== Homo sapiens DDX31 ATP-dependent DNA helicase DDX31 [Q9H8H2] (entries 1 to 220 of 440) ==

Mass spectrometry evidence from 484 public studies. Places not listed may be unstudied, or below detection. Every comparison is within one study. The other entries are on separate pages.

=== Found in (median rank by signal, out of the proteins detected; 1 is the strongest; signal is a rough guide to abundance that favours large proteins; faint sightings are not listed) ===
SK-MEL-28 cells: rank 1000 of 11000 (1 study)
1321N1 cells: rank 1400 of 11000 (1 study)
143B cells: rank 920 of 4500 (1 study)
RC-K8 cells: rank 1400 of 7800 (1 study)
Flp-In T-REx 293 cells: rank 1500 of 8300 (1 study)
PSN1 cells: rank 1800 of 8900 (1 study)
RKO cells: rank 1400 of 5600 (8 studies, middle half 1300 to 2000)
CHP-212 cells: rank 860 of 1900 (1 study)
D283 Med cells: rank 2000 of 9600 (1 study)
MEL202 R625G-DEG cells: rank 1800 of 7900 (1 study)
breast: rank 1800 of 7300 (1 study)
N/TERT-1 keratinocytes: rank 1700 of 6900 (1 study)
prostate tumor orthograft (Homo sapiens with Mus musculus): rank 1100 of 3100 (1 study)
HaCaT cells (Homo sapiens with Human alphaherpesvirus 1): rank 1600 of 5800 (1 study)
cultured breast cell line: rank 1800 of 6900 (1 study)
H1299 cells: rank 1600 of 5900 (2 studies, 1000 to 2300)
K029A cells: rank 1700 of 6600 (1 study)
NCI-H929 cells: rank 2000 of 8500 (1 study)
bone marrow plasma cells: rank 1600 of 4900 (2 studies, 150 to 3000)
OCI-Ly1 cells: rank 2000 of 7900 (1 study)
soleus muscle: rank 1800 of 5800 (1 study)
pluripotent stem cells: rank 1800 of 5600 (1 study)
KCNR cells: rank 2200 of 8700 (1 study)
KYSE-270 cells: rank 2200 of 8300 (1 study)
BT-20 cells: rank 2200 of 8100 (1 study)
MDA-MB-231-LM2 cells: rank 1800 of 5600 (1 study)
germinal vesicle oocytes: rank 1900 of 6000 (1 study)
naive pluripotent stem cells: rank 1600 of 4300 (1 study)
KM12 cells: rank 2000 of 6700 (1 study)
LS180 cells: rank 2600 of 11000 (1 study)
NALM-6 cells: rank 2300 of 8100 (1 study)
SCaBER cells: rank 1800 of 5400 (1 study)
TIG-3 cells: rank 2100 of 6700 (1 study)
BE(2)-C cells: rank 2200 of 7400 (1 study)
pancreatic cancer cells: rank 2000 of 6300 (3 studies, 1800 to 2300)
cancer cell lines: rank 2100 of 6900 (2 studies, 1400 to 2800)
HaCaT cells: rank 2400 of 8400 (3 studies, 1700 to 3500)
NCI-H1568 cells: rank 2200 of 7200 (1 study)
A549 cells (Homo sapiens with Human adenovirus C serotype 5): rank 2000 of 5600 (1 study)
JJN-3 cells: rank 2400 of 8400 (1 study)
OV231 cells: rank 2300 of 7200 (1 study)
1BR3-hTERT cells: rank 2400 of 7400 (1 study)
UM-UC-3 cells: rank 2000 of 5200 (1 study)
MIA PaCa-2 cells: rank 2200 of 6100 (7 studies, 1900 to 2900)
SNU-C5 cells (Homo sapiens with Escherichia coli): rank 2700 of 9100 (1 study)
CD4+ T cells: rank 2500 of 7700 (2 studies, 1600 to 3400)
OVCAR-3 cells: rank 2700 of 8700 (2 studies, 1600 to 3700)
RPMI-8226 cells: rank 2300 of 6200 (2 studies, 2100 to 2500)
iPSC-derived neurons: rank 2500 of 7500 (2 studies, 1800 to 3300)
HAP1 cells: rank 2500 of 7100 (11 studies, middle half 1900 to 3000)
A673 cells: rank 2300 of 6300 (1 study)
cervical squamous cell carcinoma cells: rank 2300 of 6300 (1 study)
HFFF-TERT fibroblasts (Homo sapiens with human cytomegalovirus): rank 2500 of 7300 (1 study)
PEO1 cells: rank 2400 of 6300 (1 study)
SNU-C5 cells: rank 2700 of 8000 (1 study)
tumor pericytes: rank 2300 of 5600 (1 study)
OV81.2 cells: rank 2600 of 7200 (1 study)
GAMG cells: rank 2600 of 7000 (2 studies, 2000 to 3200)
MCF-7 cells: rank 2600 of 7000 (14 studies, middle half 1800 to 3300)
A375R cells: rank 2300 of 5600 (1 study)
hESC-derived organoids: rank 2700 of 7200 (1 study)
SU.86.86 cells: rank 2800 of 7900 (1 study)
trophectoderm-like cells: rank 2900 of 8600 (1 study)
MEG-01 cells: rank 2700 of 7300 (2 studies, 2300 to 3100)
naive T cells: rank 2300 of 5400 (1 study)
MAST109 cells: rank 3000 of 8700 (1 study)
NCI-H660 cells: rank 3100 of 9500 (1 study)
MCF7 and T47D cells: rank 2800 of 7400 (1 study)
RD cells: rank 2800 of 7700 (2 studies, 2500 to 3100)
cultured cancer cells: rank 2900 of 8300 (1 study)
HCT116 cells: rank 2600 of 6500 (20 studies, middle half 2100 to 3000)
HT-1080 cells: rank 2900 of 8200 (3 studies, 2100 to 2900)
H460 cells: rank 2600 of 6500 (1 study)
KM12L4a cells: rank 2400 of 5600 (1 study)
A549 cells (Homo sapiens with Influenza A virus): rank 2700 of 7100 (4 studies, 1000 to 3800)
HMy2.C1R cells: rank 2900 of 7700 (1 study)
Mast97 cells: rank 3100 of 8700 (1 study)
OMM2.3 cells: rank 1900 of 3300 (1 study)
Huh7 cells: rank 2800 of 7400 (9 studies, middle half 2300 to 3900)
Kasumi-1 cells: rank 2600 of 5900 (1 study)
LNCaP cells: rank 2700 of 6400 (4 studies, 1500 to 4000)
SUM159PT cells: rank 2500 of 5600 (5 studies, 2100 to 3500)
HL-60 cells: rank 2500 of 5500 (4 studies, 1600 to 3300)
MDA-MB-468 cells: rank 2800 of 6700 (3 studies, 1900 to 2800)
SH-SY5Y cells: rank 3000 of 8000 (10 studies, middle half 2500 to 3400)
PLB-985 cells: rank 2600 of 5900 (1 study)
HD-MB03 cells: rank 2200 of 4300 (2 studies, 1900 to 2500)
HEK293A cells: rank 2300 of 4400 (1 study)
GP2d cells: rank 2700 of 6200 (1 study)
giant cell tumor of bone cells: rank 2900 of 7000 (1 study)
RCC4 cells: rank 2800 of 6300 (1 study)
KMS-34 cells: rank 2400 of 4700 (1 study)
SD-1 cells: rank 2600 of 5700 (1 study)
iPSC-derived midbrain progenitor cells: rank 2800 of 6700 (1 study)
LM3 cells: rank 2500 of 5300 (1 study)
A2780 cells: rank 3000 of 7600 (2 studies, 2000 to 4100)
proximal tubular epithelial cells: rank 2800 of 6400 (1 study)
SK-N-BE(2) cells (Homo sapiens with Human alphaherpesvirus 3): rank 2600 of 5600 (1 study)
UT-7 cells: rank 2700 of 5900 (1 study)
SK-MEL-147 cells: rank 3100 of 8000 (1 study)
MCF10A cells: rank 3000 of 7200 (5 studies, 1600 to 4200)
SF188 cells: rank 1900 of 2800 (1 study)
OCI cells: rank 1900 of 2900 (1 study)
MM6 cells: rank 2700 of 5900 (1 study)
urothelial cells: rank 3100 of 7500 (1 study)
A549 cells: rank 3000 of 6700 (20 studies, middle half 2700 to 3900)
bone marrow mesenchymal stem cells: rank 3000 of 7100 (1 study)
memory T cells: rank 2700 of 5500 (1 study)
THP-1 macrophages (Homo sapiens with Vaccinia virus): rank 3100 of 7200 (1 study)
renal proximal tubular epithelial cells (Homo sapiens with BK polyomavirus): rank 3100 of 7500 (1 study)
BLM cells: rank 3200 of 7700 (1 study)
induced pluripotent stem cells: rank 3200 of 7800 (13 studies, middle half 2700 to 3500)
2-cell embryo: rank 2800 of 6100 (1 study)
BT-474 cells: rank 2800 of 6100 (3 studies, 1400 to 3500)
osteosarcoma cells: rank 3100 of 7100 (1 study)
KG-1 cells: rank 2800 of 6000 (1 study)
HEK293T cells: rank 3000 of 6700 (24 studies, middle half 2700 to 3700)
SK-BR-3 cells: rank 2700 of 5700 (2 studies, 1900 to 3600)
Huh7 cells (Homo sapiens with Severe acute respiratory syndrome coronavirus 2): rank 2800 of 5900 (2 studies, 2500 to 3100)
VCaP cells: rank 3100 of 7100 (1 study)
HT-29 cells: rank 3200 of 7500 (5 studies, 880 to 3900)
Jurkat cells: rank 3000 of 6700 (12 studies, middle half 2800 to 3300)
DU145 cells: rank 2900 of 6000 (1 study)
A375 cells: rank 2900 of 6000 (12 studies, middle half 2200 to 3100)
prostate cancer cells: rank 3600 of 9600 (1 study)
LS1034 cells: rank 3300 of 7900 (1 study)
293T cells: rank 3200 of 7600 (1 study)
renal proximal tubular epithelial cells: rank 3200 of 7500 (1 study)
BT-549 cells: rank 3200 of 7200 (2 studies, 2700 to 3600)
Caco-2 cells: rank 3100 of 6800 (3 studies, 1900 to 4100)
HEK293 cells: rank 3100 of 7100 (28 studies, middle half 2500 to 3700)
293T cells (Homo sapiens with Severe acute respiratory syndrome coronavirus 2): rank 3200 of 7600 (1 study)
QBI-293 cells: rank 3100 of 7000 (1 study)
urothelial cells (Homo sapiens with BK polyomavirus): rank 3200 of 7500 (1 study)
LNCaP AI cells: rank 3100 of 6700 (1 study)
OE33 cells: rank 2500 of 4600 (2 studies, 2100 to 3000)
colorectal cancer organoids: rank 3000 of 6400 (1 study)
low-grade serous ovarian cancer cells: rank 2200 of 3400 (1 study)
SK-N-BE(2) cells: rank 3100 of 6600 (2 studies, 2300 to 3800)
A1847 cells: rank 2500 of 4400 (1 study)
WM239A cells: rank 3200 of 7200 (1 study)
HepG2 cells: rank 3300 of 7500 (12 studies, middle half 2400 to 3800)
MDA-MB-231 cells: rank 3100 of 6500 (12 studies, middle half 2400 to 3700)
breast tumor: rank 2500 of 4400 (2 studies, 2400 to 2700)
THP-1 macrophages: rank 3100 of 6300 (2 studies, 3000 to 3200)
TEX cells: rank 3200 of 6800 (1 study)
U-87 MG cells: rank 3500 of 7900 (2 studies, 3000 to 3900)
QH cells: rank 2300 of 3500 (1 study)
MelJuSo cells: rank 2800 of 5000 (2 studies, 2100 to 3500)
foreskin fibroblasts: rank 3700 of 9000 (1 study)
T-REx-293 cells: rank 3300 of 7100 (2 studies, 3100 to 3600)
mesenchymal stem cells: rank 3300 of 6900 (2 studies, 2100 to 4500)
HEK293T cells (Homo sapiens with Severe acute respiratory syndrome coronavirus 2): rank 2900 of 5200 (1 study)
JeKo-1 cells: rank 3000 of 5500 (1 study)
Burkitt lymphoma tumor: rank 2800 of 4900 (1 study)
SKM-1 cells: rank 3100 of 6000 (1 study)
SW480 cells: rank 3400 of 6900 (7 studies, 2200 to 4900)
iPSC-derived cardiomyocytes: rank 3700 of 8600 (2 studies, 2300 to 5200)
HFFF-TERT fibroblasts (Homo sapiens with Human betaherpesvirus 5): rank 3400 of 7000 (2 studies, 3200 to 3600)
T2 cells: rank 2800 of 4700 (1 study)
OCI-AML2 cells: rank 2900 of 5200 (2 studies, 2600 to 3200)
SEM cells: rank 3700 of 8100 (1 study)
gastric cancer cell lines: rank 3500 of 7500 (1 study)
K562 cells: rank 3400 of 7000 (14 studies, middle half 2400 to 4400)
KG-1a cells: rank 3100 of 6000 (1 study)
fibroblasts: rank 3400 of 7000 (4 studies, 3000 to 4000)
stem cell-derived cerebral organoids: rank 3000 of 5600 (1 study)
ARPE-19 cells: rank 3700 of 8300 (1 study)
embryonic stem cells: rank 3500 of 7200 (5 studies, 2200 to 4200)
MD55A3 cells: rank 3600 of 7700 (1 study)
hTERT RPE-1 cells: rank 3600 of 7800 (2 studies, 2700 to 4500)
U-937 cells: rank 3300 of 6500 (2 studies, 3200 to 3400)
RH36 cells: rank 2700 of 4300 (1 study)
SIG-M5 cells: rank 3100 of 5800 (1 study)
RS4;11 cells: rank 3100 of 5800 (1 study)
DLD-1 cells: rank 3600 of 7800 (4 studies, 2000 to 4400)
Mono-Mac-6 cells: rank 3200 of 6000 (1 study)
U2OS cells: rank 3600 of 7600 (7 studies, 1700 to 4800)
valve interstitial cells: rank 3600 of 7600 (1 study)
Flp-In 293 cells: rank 3600 of 7700 (1 study)
OCI-AML3 cells: rank 3000 of 5200 (2 studies, 2500 to 3500)
MOLT-4 cells: rank 3300 of 6100 (1 study)
HPAF-II cells: rank 2900 of 4900 (1 study)
MOLM-13 cells: rank 3200 of 5800 (3 studies, 2200 to 3700)
ovarian clear cell carcinoma cells: rank 3300 of 6100 (1 study)
osteoblasts: rank 3500 of 7100 (1 study)
A431 cells: rank 3800 of 8000 (2 studies, 2800 to 4700)
22Rv1 cells: rank 3300 of 6000 (3 studies, 2700 to 3300)
glioma stem cells: rank 3900 of 8500 (2 studies, 2700 to 5100)
Panc 10.05 cells: rank 3100 of 5500 (1 study)
cholangiocytes: rank 3700 of 7500 (1 study)
CD34+ hematopoietic stem/progenitor cells: rank 3500 of 7000 (1 study)
H441 cells: rank 3700 of 7700 (2 studies, 2900 to 4600)
HEL92.1.7 cells: rank 3200 of 5800 (1 study)
A-498 cells: rank 3700 of 7400 (1 study)
cancer-associated fibroblasts: rank 3400 of 6400 (1 study)
peripheral blood mononuclear cells: rank 3300 of 5900 (1 study)
ML-2 cells: rank 3300 of 5800 (1 study)
SNU-423 cells: rank 3500 of 6600 (1 study)
fibroblasts (Homo sapiens with Murine respirovirus): rank 3700 of 7300 (1 study)
Ramos cells: rank 3500 of 6600 (3 studies, 2600 to 3600)
MM.1S cells: rank 3400 of 6200 (4 studies, 1800 to 3900)
articular chondrocytes: rank 3700 of 7200 (1 study)
T cells: rank 3200 of 5400 (1 study)
fibroblasts (Homo sapiens with Human betaherpesvirus 5): rank 3600 of 6900 (1 study)
OKF6/TERT1 cells: rank 2800 of 4100 (1 study)
OVCAR-8 cells: rank 3600 of 6600 (1 study)
T47D cells: rank 3400 of 5900 (3 studies, 1500 to 3900)
medulloblastoma: rank 4000 of 8200 (1 study)
kidney tubular epithelial cells: rank 4300 of 9200 (1 study)
OCI-AML5 cells: rank 3400 of 5900 (1 study)
Huh7 cells (Homo sapiens with MERS coronavirus): rank 3700 of 6900 (1 study)
EBC-1 cells: rank 3800 of 7100 (1 study)
HUVEC-CS cells: rank 3500 of 5900 (1 study)
medulloblastoma tumor: rank 4100 of 8300 (1 study)
iPSC-derived cardiac cells: rank 3700 of 6800 (1 study)
MV4-11 cells: rank 3800 of 7000 (4 studies, 3400 to 4200)
T-ALL cells: rank 3900 of 7500 (1 study)
PANC-1 cells: rank 3900 of 7200 (4 studies, 3000 to 4700)
NB4 cells: rank 3500 of 6000 (1 study)